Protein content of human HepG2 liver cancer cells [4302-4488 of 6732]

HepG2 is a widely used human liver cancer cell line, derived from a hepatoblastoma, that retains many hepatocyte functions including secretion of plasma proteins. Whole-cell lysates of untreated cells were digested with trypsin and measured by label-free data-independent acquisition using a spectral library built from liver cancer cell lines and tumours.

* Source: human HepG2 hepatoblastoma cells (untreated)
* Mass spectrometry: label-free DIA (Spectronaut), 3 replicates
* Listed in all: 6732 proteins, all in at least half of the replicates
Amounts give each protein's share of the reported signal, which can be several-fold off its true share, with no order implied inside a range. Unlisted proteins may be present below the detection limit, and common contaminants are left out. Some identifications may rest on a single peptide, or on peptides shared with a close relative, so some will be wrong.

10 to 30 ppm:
* AACS
* ABI1
* ACBD5
* AGAP3
* AGPAT3
* ALG10
* ANAPC2
* ARHGEF7
* ARID3B
* ARL5B
* ATG3
* ATP11C
* ATP6AP2
* BABAM2
* BAIAP2
* BAZ1A
* BAZ1B
* BAZ2A
* BCL2L13
* BOK
* BSDC1
* C5orf24
* C8orf33
* CAPN7
* CCDC43
* CCNA2
* CCNYL1
* CD47
* CDC123
* CDK18
* CGGBP1
* CGREF1
* CHRAC1
* CMTM8
* CNEP1R1
* COMMD4
* CWC15
* DDHD1
* DDX24
* DNAJB12
* DNAJC2
* DPH5
* DQX1
* DUS3L
* EFR3A
* ELOA
* ELOVL1
* EPS8
* ERG28
* ERGIC2
* EXOC3
* EXOC8
* FAM120B
* FAM136A
* FBLN1
* FER
* FKBP7
* FXR2
* GASK1B
* GGPS1
* GID8
* GIT1
* GNG10
* GNPDA2
* GON7
* GOPC
* GPAT4
* GPATCH8
* GPN1
* GPX4
* GRK2
* GRPEL2
* GSK3A
* HDDC3
* HIF1AN
* HOGA1
* HSD17B7
* IFI30
* INPPL1
* INTS10
* INTS4
* JUN
* JUND
* KAT7
* KATNA1
* KDELR3
* KDF1
* KDM5C
* KRI1
* LARP4B
* LHPP
* LIN7A
* LLGL1
* MALT1
* MANBA
* MAP2K6
* MAP3K3
* MAPK14
* MAST3
* MED25
* MED27
* METAP1D
* MIEF1
* MLST8
* MOB2
* MTMR10
* MTMR6
* MTPN
* MYCBP2
* MYD88
* MYO1E
* MYORG
* NAGK
* NECAP2
* NHLRC3
* NIPBL
* NKAP
* NOP53
* NT5C2
* NVL
* NXN
* OSTF1
* OSTM1
* OXNAD1
* PDK2
* PHF23
* PIN1
* PITPNA
* PLA2G15
* PLCG2
* PLSCR4
* POLR2G
* PPHLN1
* PRKAB2
* PSME3IP1
* QRICH1
* RAB3GAP2
* RANBP9
* RERE
* RGN
* RHOF
* RREB1
* RRP36
* SAP30
* SCAF8
* SESTD1
* SH3BP1
* SH3GLB1
* SIAE
* SLC12A7
* SLC30A9
* SLC37A4
* SLC38A10
* SLC6A8
* SLMAP
* SMURF1
* SNRNP27
* SPTLC3
* SRGAP2
* SSU72
* STAM2
* STEAP3
* SVIL
* SVIP
* SYAP1
* TAF4
* TAP2
* TIMM29
* TIMMDC1
* TK2
* TMEM14C
* TMEM68
* TOMM7
* TOR1A
* TRMU
* TTC13
* TTYH3
* TUBGCP2
* TXNIP
* UBE2E1
* UFC1
* USP8
* UXT
* VAMP5
* VNN1
* ZDHHC13
* ZNF516